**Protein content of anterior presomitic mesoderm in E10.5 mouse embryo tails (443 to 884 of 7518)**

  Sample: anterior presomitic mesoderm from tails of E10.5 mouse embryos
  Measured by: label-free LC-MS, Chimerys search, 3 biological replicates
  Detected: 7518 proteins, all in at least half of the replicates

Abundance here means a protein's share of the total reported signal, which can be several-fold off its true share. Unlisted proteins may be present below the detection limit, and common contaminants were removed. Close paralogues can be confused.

  Cbx5  440 ppm
  Cdc37  440 ppm
  Cap1  440 ppm
  Ctps1  440 ppm
  Umps  440 ppm
  Gars1  440 ppm
  Park7  440 ppm
  Rbm14  440 ppm
  Lars  430 ppm
  Upf1  430 ppm
  Hmgb3  430 ppm
  H2az2  430 ppm
  Psmd12  430 ppm
  Srrt  430 ppm
  Fabp5  420 ppm
  Psmc1  420 ppm
  Eif3f  420 ppm
  Psmc4  420 ppm
  Vdac2  420 ppm
  Txnrd1  420 ppm
  Anxa5  420 ppm
  Eif3h  420 ppm
  Ddx46  420 ppm
  Smc1a  420 ppm
  Ube2n  410 ppm
  Gspt1  410 ppm
  Ywhab  410 ppm
  Macroh2a1  410 ppm
  Crabp2  410 ppm
  Txnl1  400 ppm
  Wdr1  400 ppm
  Elp1  400 ppm
  Rps26  400 ppm
  Msh6  400 ppm
  Smc3  400 ppm
  Arcn1  400 ppm
  Rdx  400 ppm
  Psma4  400 ppm
  Thrap3  400 ppm
  Ckap5  390 ppm
  Ctnna1  390 ppm
  Immt  390 ppm
  Macroh2a2  390 ppm
  Uaca  390 ppm
  Nt5dc2  390 ppm
  Vcan  390 ppm
  Rpl36a  390 ppm
  Fh  390 ppm
  Tars1  390 ppm
  Atp5c1  390 ppm
  Ncapd2  380 ppm
  Lap3  380 ppm
  Dnaja2  380 ppm
  Uhrf1  380 ppm
  Atxn10  380 ppm
  Ctnnb1  380 ppm
  Mat2a  380 ppm
  Psmb1  380 ppm
  Aldh2  380 ppm
  Igf2bp2  380 ppm
  Mars1  380 ppm
  Rrm2  380 ppm
  Sars  370 ppm
  Hdac1  370 ppm
  Actr3  370 ppm
  Hnrnpul2  370 ppm
  Snrpd3  370 ppm
  Msh2  370 ppm
  Tubb2b  370 ppm
  Usp5  370 ppm
  Tubb4b  370 ppm
  Thop1  370 ppm
  Septin9  370 ppm
  Rbm39  370 ppm
  Syne2  360 ppm
  Pafah1b1  360 ppm
  Cacybp  360 ppm
  Luc7l2  360 ppm
  Ptbp2  360 ppm
  Cnn3  360 ppm
  Gnb2  360 ppm
  Psmb6  360 ppm
  Ppp2cb  360 ppm
  Eif4b  360 ppm
  Dek  350 ppm
  Afdn  350 ppm
  Acin1  350 ppm
  Kif5b  350 ppm
  Esd  350 ppm
  Puf60  350 ppm
  Dnajc7  350 ppm
  Vdac3-ps1  350 ppm
  Ahsa1  350 ppm
  Lig1  350 ppm
  Tnpo1  350 ppm
  Dpp3  350 ppm
  Etf1  350 ppm
  Txndc5  350 ppm
  Glrx3  350 ppm
  Eif4g2  350 ppm
  Ilf2  340 ppm
  Ubfd1  340 ppm
  Tmpo  340 ppm
  Prmt5  340 ppm
  Uba2  340 ppm
  Clic4  340 ppm
  Cnot1  340 ppm
  Tra2b  340 ppm
  Cat  340 ppm
  Bub3  340 ppm
  Arpc2  340 ppm
  Tmem201  330 ppm
  Farsb  330 ppm
  Psma3  330 ppm
  H1-0  330 ppm
  Rrbp1  330 ppm
  Ipo9  330 ppm
  Ccar2  330 ppm
  Blmh  330 ppm
  Ckap4  330 ppm
  Fdps  330 ppm
  Ndufs1  330 ppm
  Nsun2  330 ppm
  H2ac13  330 ppm
  Crabp1  330 ppm
  Arid1a  330 ppm
  Ktn1  330 ppm
  Eif5  330 ppm
  Cnbp  330 ppm
  Gm10073  330 ppm
  Nup98  330 ppm
  Atp5pd  320 ppm
  Mrps25  320 ppm
  Rps15  320 ppm
  Ogdh  320 ppm
  Lmnb2  320 ppm
  Dnmt3a  320 ppm
  Nop58  320 ppm
  Cdc5l  320 ppm
  Psmb2  320 ppm
  Ap1b1  320 ppm
  U2af2  320 ppm
  Lamb1  320 ppm
  Eif5a  320 ppm
  Fubp3  320 ppm
  Plec  320 ppm
  Dut  320 ppm
  Mta1  320 ppm
  Ncam1  320 ppm
  Nutf2  320 ppm
  Son  310 ppm
  Rrp12  310 ppm
  Cops4  310 ppm
  Abce1  310 ppm
  Usp47  310 ppm
  Mapre1  310 ppm
  Polr2a  310 ppm
  Hadha  310 ppm
  Lrp1  310 ppm
  Ubr4  310 ppm
  Dnaja1  300 ppm
  Wars1  300 ppm
  Cul1  300 ppm
  Nup155  300 ppm
  Nup205  300 ppm
  Hcfc1  300 ppm
  Pnp  300 ppm
  Grb10  300 ppm
  Csrp2  300 ppm
  Ide  300 ppm
  Otub1  300 ppm
  Snw1  300 ppm
  Ap2b1  300 ppm
  Hnrnpr  300 ppm
  Apex1  300 ppm
  Copg1  300 ppm
  Gstp1  300 ppm
  Dbn1  300 ppm
  Eif2s2  300 ppm
  Tcerg1  300 ppm
  Myef2  300 ppm
  Uggt1  300 ppm
  Rad23b  300 ppm
  Iws1  290 ppm
  Psma5  290 ppm
  Krt19  290 ppm
  Slc2a3  290 ppm
  Got1  290 ppm
  Mtrex  290 ppm
  aco1  290 ppm
  Polr2b  290 ppm
  Tjp1  290 ppm
  Rpl22l1  290 ppm
  Rps27a  290 ppm
  Sf3a3  290 ppm
  Nars1  290 ppm
  Acat2  290 ppm
  Capzb  280 ppm
  Ldhb  280 ppm
  Rpa1  280 ppm
  Ctnnd1  280 ppm
  Rac1  280 ppm
  Ap2a1  280 ppm
  Glod4  280 ppm
  Prkcsh  280 ppm
  Npepps  280 ppm
  Ipo4  280 ppm
  NID-2  280 ppm
  Prps1l3  280 ppm
  Nrd1  280 ppm
  Psma2  280 ppm
  Nsfl1c  280 ppm
  Anxa6  280 ppm
  Eif4h  280 ppm
  Hnrnpll  270 ppm
  Cox4i1  270 ppm
  Idh3a  270 ppm
  Iqgap1  270 ppm
  Tbca  270 ppm
  Sarnp  270 ppm
  Epb41l3  270 ppm
  Rnh1  270 ppm
  Elp2  270 ppm
  Dynll1  270 ppm
  Dstn  270 ppm
  Mdn1  270 ppm
  Atp5po  270 ppm
  Abcf2  270 ppm
  Cttn  270 ppm
  Nup133  270 ppm
  Map4  270 ppm
  Vps35  270 ppm
  Cul4b  270 ppm
  Echs1  260 ppm
  Ddx19a  260 ppm
  Prrc2c  260 ppm
  Hint1  260 ppm
  Csnk2a1  260 ppm
  Antxr1  260 ppm
  Aldh18a1  260 ppm
  Uqcrc1  260 ppm
  Acaca  260 ppm
  Psmb7  260 ppm
  Smu1  260 ppm
  Skp1  260 ppm
  Eral1  260 ppm
  Septin7  260 ppm
  Glo1  260 ppm
  Pgm1  260 ppm
  Cotl1  260 ppm
  Snrpe  260 ppm
  Eif3g  260 ppm
  Sumo3  260 ppm
  Eif5b  260 ppm
  U2af1  250 ppm
  Mapk1  250 ppm
  Atp6v1a  250 ppm
  Baz1b  250 ppm
  Rab11b  250 ppm
  Galk1  250 ppm
  Ppp2r1b  250 ppm
  Pdlim5  250 ppm
  Ube2i  250 ppm
  Psmd7  250 ppm
  Hsd17b10  250 ppm
  Rsl1d1  250 ppm
  Dkc1  250 ppm
  Slc3a2  250 ppm
  Ebna1bp2  250 ppm
  Supt5h  250 ppm
  Ddx6  250 ppm
  Cenpf  250 ppm
  Gnai2  250 ppm
  Sub1  250 ppm
  Tcof1  250 ppm
  Usp9x  250 ppm
  Fxr1  250 ppm
  Ola1  250 ppm
  Hars  240 ppm
  Gm20431  240 ppm
  Coro1c  240 ppm
  Lama1  240 ppm
  Kif15  240 ppm
  Bclaf1  240 ppm
  Ralgapb  240 ppm
  Usp14  240 ppm
  Hapln1  240 ppm
  Pafah1b3  240 ppm
  Sugt1  240 ppm
  Mtap  240 ppm
  Atxn2l  240 ppm
  Cops2  240 ppm
  Nudt21  240 ppm
  Lrrc59  240 ppm
  Mta2  240 ppm
  Myo1b  240 ppm
  Dld  240 ppm
  Yars  240 ppm
  Ppat  230 ppm
  Eif3m  230 ppm
  Rtn4  230 ppm
  Snrpd1  230 ppm
  Api5  230 ppm
  G6pdx  230 ppm
  Dbi  230 ppm
  Cdc42  230 ppm
  Lasp1  230 ppm
  Ogt  230 ppm
  Anp32e  230 ppm
  Calu  230 ppm
  Adprh  230 ppm
  Dctn1  230 ppm
  Plaa  230 ppm
  Rps28  230 ppm
  Cyfip1  230 ppm
  Drg1  230 ppm
  Khdrbs1  230 ppm
  Zyx  230 ppm
  Eif1ax  230 ppm
  Etfa  230 ppm
  Rpn2  230 ppm
  Smchd1  230 ppm
  Eloc  230 ppm
  Tpx2  230 ppm
  Pygb  230 ppm
  Pdhb  230 ppm
  Pxdn  230 ppm
  COX2  230 ppm
  Eif5a2  230 ppm
  Snu13  230 ppm
  Elp3  220 ppm
  Rab1a  220 ppm
  Sdhb  220 ppm
  Casp3  220 ppm
  Pold1  220 ppm
  Psmb4  220 ppm
  Gemin5  220 ppm
  Actb  220 ppm
  Adnp  220 ppm
  Elob  220 ppm
  Pds5b  220 ppm
  Top2b  220 ppm
  Bsg  220 ppm
  Dcakd  220 ppm
  Dnm1l  220 ppm
  Glud1  220 ppm
  Pdcd6ip  220 ppm
  Edc4  220 ppm
  Hp1bp3  220 ppm
  Fkbp1a  220 ppm
  Psmb3  220 ppm
  Sart3  220 ppm
  Ubap2l  220 ppm
  Xrn2  220 ppm
  Pnn  220 ppm
  Hadh  210 ppm
  Celf1  210 ppm
  Pdha1  210 ppm
  Ehd1  210 ppm
  Hadhb  210 ppm
  Naa50  210 ppm
  Ubtf  210 ppm
  Snrpa  210 ppm
  Pak2  210 ppm
  Actl6a  210 ppm
  Lta4h  210 ppm
  Ap2a2  210 ppm
  Gtpbp4  210 ppm
  Metap2  210 ppm
  Slc25a13  210 ppm
  Fbn2  210 ppm
  Supt6h  210 ppm
  Arf4  210 ppm
  Ppp2r2a  210 ppm
  Usp7  210 ppm
  Anxa2  210 ppm
  Tfrc  210 ppm
  Eif2a  210 ppm
  Sf1  210 ppm
  Rbm25  210 ppm
  Heatr1  210 ppm
  Sec31a  210 ppm
  Rcn1  210 ppm
  Lbr  210 ppm
  Clic1  210 ppm
  Aimp1  210 ppm
  Farsa  210 ppm
  Dnm2  210 ppm
  Ncbp1  210 ppm
  Ap2m1  210 ppm
  Fen1  210 ppm
  Maged2  210 ppm
  Gps1  210 ppm
  Adss2  200 ppm
  Nolc1  200 ppm
  Eif4a2  200 ppm
  Marcks  200 ppm
  Sart1  200 ppm
  Cox6c  200 ppm
  Ddost  200 ppm
  Nat10  200 ppm
  Prkar1a  200 ppm
  Pdap1  200 ppm
  Shmt1  200 ppm
  Hectd1  200 ppm
  Tomm70a  200 ppm
  Lrrc40  200 ppm
  Srp68  200 ppm
  Snrpa1  200 ppm
  Hsd17b4  200 ppm
  Clasp1  200 ppm
  Nop2  200 ppm
  Dock7  200 ppm
  Rab7a  200 ppm
  Tmed10  200 ppm
  Prpf6  200 ppm
  Etfb  200 ppm
  Banf1  200 ppm
  Adsl  200 ppm
  Mthfd1l  200 ppm
  Arpc3  200 ppm
  Dlat  200 ppm
  Rbbp4  200 ppm
  Macf1  200 ppm
  Acads  200 ppm
  Oxct1  190 ppm
  Ak2  190 ppm
  Psme1  190 ppm
  Chordc1  190 ppm
  Ddx23  190 ppm
  Psmd14  190 ppm
  Cbr1  190 ppm
  Ewsr1  190 ppm
  Idi1  190 ppm
  Kdm1a  190 ppm
  Ddx42  190 ppm
  Ndufv1  190 ppm
  Ttll12  190 ppm
  Lonp1  190 ppm
  Plrg1  190 ppm
  Cul7  190 ppm
  Gsto1  190 ppm